**SSZ1 (Ssz1p), Candida albicans [Q5A678]**

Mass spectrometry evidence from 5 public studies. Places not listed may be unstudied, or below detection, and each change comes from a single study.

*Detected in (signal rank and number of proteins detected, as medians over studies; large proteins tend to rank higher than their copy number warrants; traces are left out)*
* cultured cells; #250 of 3600 (3 studies, 74 to 280)
* bone marrow-derived macrophages (Mus musculus with Candida albicans); #820 of 9300 (1 study)

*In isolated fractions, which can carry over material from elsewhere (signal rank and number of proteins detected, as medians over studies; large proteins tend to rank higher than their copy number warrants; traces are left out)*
* cultured cells, mitochondria; #490 of 2000 (1 study)